== Sucla2 Succinate--CoA ligase in Rattus norvegicus [F1LM47] ==

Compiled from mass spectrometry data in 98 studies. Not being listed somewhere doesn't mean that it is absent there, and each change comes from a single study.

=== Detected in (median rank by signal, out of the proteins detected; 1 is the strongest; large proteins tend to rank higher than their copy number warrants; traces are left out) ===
spermatocytes; rank 46 of 4300 (1 study)
spermatids; rank 50 of 4200 (1 study)
left ventricle; rank 57 of 5400 (1 study)
right ventricle; rank 65 of 5300 (1 study)
right atrium; rank 110 of 5700 (1 study)
Sertoli cells; rank 94 of 4400 (1 study)
left atrium; rank 110 of 5600 (1 study)
heart left ventricle; rank 87 of 3000 (6 studies, 29 to 150)
heart; rank 89 of 3200 (10 studies, middle half 78 to 120)
kidney tubules; rank 140 of 5900 (1 study)
medial prefrontal cortex; rank 120 of 4500 (1 study)
medial amygdala; rank 130 of 4500 (1 study)
hippocampus; rank 130 of 4200 (10 studies, middle half 110 to 180)
nucleus accumbens; rank 160 of 5900 (2 studies, 98 to 210)
glomerulus; rank 190 of 6200 (1 study)
neocortex; rank 150 of 3300 (1 study)
frontal cortex; rank 220 of 5800 (2 studies, 170 to 280)
kidney; rank 240 of 6200 (4 studies, 81 to 380)
cerebellar white matter; rank 220 of 4900 (1 study)
cerebellum molecular layer; rank 220 of 5100 (1 study)
neurointermediate lobe of pituitary; rank 270 of 7400 (2 studies, 240 to 300)
cardiomyocytes; rank 220 of 4200 (2 studies, 110 to 320)
brain; rank 200 of 3300 (5 studies, 120 to 320)
testis; rank 230 of 4400 (2 studies, 130 to 320)
atrial cardiomyocytes; rank 240 of 4400 (1 study)
spinal cord; rank 300 of 6700 (2 studies, 150 to 440)
R28 cells; rank 240 of 4200 (1 study)
trigeminal ganglion; rank 290 of 4800 (1 study)
submandibular gland; rank 340 of 4700 (1 study)
skeletal muscle; rank 320 of 3400 (1 study)
liver; rank 340 of 3600 (8 studies, middle half 330 to 410)
oligodendrocyte precursor cells; rank 340 of 3400 (1 study)
tibialis anterior muscle; rank 150 of 640 (1 study)
ependymal cells; rank 200 of 1100 (1 study)
plantaris muscle; rank 200 of 1100 (1 study)
spinal dorsal horn; rank 250 of 1700 (1 study)
bone marrow mesenchymal stromal cells; rank 520 of 7300 (1 study)
cerebral cortex; rank 390 of 3900 (1 study)
cochlea; rank 290 of 2000 (1 study)
cardiomyocyte-neuron co-culture; rank 350 of 2500 (1 study)
primitive heart tube; rank 710 of 7100 (1 study)
visual cortex; rank 390 of 1900 (1 study)
cortical neurons; rank 520 of 3300 (2 studies, 500 to 530)
NR8383 cells; rank 720 of 6000 (1 study)
prostate; rank 630 of 3900 (1 study)
INS-1E cells; rank 840 of 6300 (2 studies, 530 to 1200)
liver microtissues; rank 330 of 880 (1 study)
heart primordium; rank 980 of 7200 (1 study)
lung; rank 1000 of 7600 (2 studies, 770 to 1300)
cultured neuronal cells; rank 960 of 6300 (1 study)
primary hepatocytes; rank 580 of 2200 (1 study)
biotube graft; rank 550 of 1600 (1 study)
ovary; rank 690 of 2400 (1 study)
colon; rank 710 of 1800 (1 study)
cardiac fibroblasts; rank 910 of 2800 (1 study)
INS-1 cells; rank 1300 of 5000 (1 study)
cerebrospinal fluid; rank 570 of 990 (1 study)
C6 cells; rank 530 of 770 (1 study)
astrocytes; rank 1200 of 3700 (1 study)
thymus; rank 1200 of 3800 (1 study)
RCS cells; rank 1200 of 3400 (1 study)
PC12 cells; rank 1500 of 3700 (2 studies, 720 to 2300)

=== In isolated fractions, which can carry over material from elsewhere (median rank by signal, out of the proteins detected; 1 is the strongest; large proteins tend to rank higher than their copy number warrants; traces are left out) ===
frontal cortex, synaptosomes; rank 100 of 6700 (1 study)
hippocampus, synaptosomes; rank 66 of 2100 (1 study)
striatum, membranes; rank 160 of 2400 (1 study)
hippocampus, synaptoneurosomes; rank 200 of 3800 (1 study)
right ventricle, mitochondria; rank 160 of 2500 (1 study)
heart, mitochondria; rank 120 of 790 (1 study)
INS-1E cells, membranes; rank 520 of 9300 (1 study)
outer renal cortex, depleted of abundant proteins; rank 230 of 1500 (1 study)
juxtamedullary renal cortex, depleted of abundant proteins; rank 240 of 1500 (1 study)
kidney, mitochondria; rank 220 of 810 (1 study)
cardiomyocytes, membranes and myofilaments; rank 330 of 1500 (1 study)
L6 myoblasts, membranes; rank 1300 of 6200 (1 study)
INS-1E cells, nucleus; rank 2700 of 9300 (1 study)

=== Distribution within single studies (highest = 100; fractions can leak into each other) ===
left ventricle 100, right ventricle 97, right atrium 42, left atrium 36
kidney 100, skeletal muscle 82, testis 68, lung 14
fractions of INS-1E cells: membranes 100, whole 36, nucleus 13, cytoplasm 1

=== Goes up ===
membrane-enriched fraction of rat L6 myoblast cell line differentiated into myotubes | 3 days of differentiation vs undifferentiated myoblasts | 1.5x (n=3)
membrane-enriched fraction of rat L6 myoblast cell line differentiated into myotubes | 7-day myotubes vs undifferentiated myoblasts | 2x (n=3)

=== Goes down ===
left ventricle myocardium of adult Wistar rats | supravalvar aortic stenosis vs sham control, both sedentary | 2.9x (n=10)
neonatal rat ventricular myocytes in culture | Tbx18 transduction vs GFP transduction | 1.4x (n=5)

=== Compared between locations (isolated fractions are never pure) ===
Rattus norvegicus | brain vs liver | 2x higher (n=3)
Rattus norvegicus | cardiac fibroblasts vs cardiomyocytes | 4.3x lower (n=3)
Rattus norvegicus INS-1E cells | cytoplasm vs total lysate | 53x lower (n=3)
Rattus norvegicus INS-1E cells | membrane fraction vs total lysate | 2.1x higher (n=3)
Rattus norvegicus INS-1E cells | nucleus vs total lysate | 2.9x lower (n=3)
Rattus norvegicus | kidney vs liver | 1.9x higher (n=3)
heart tissue of rats | left atrium vs left ventricle | 2.6x lower (n=3)
Rattus norvegicus | lung vs kidney | 7.7x lower (n=4)
heart tissue of rats | right atrium vs right ventricle | 2.3x lower (n=3)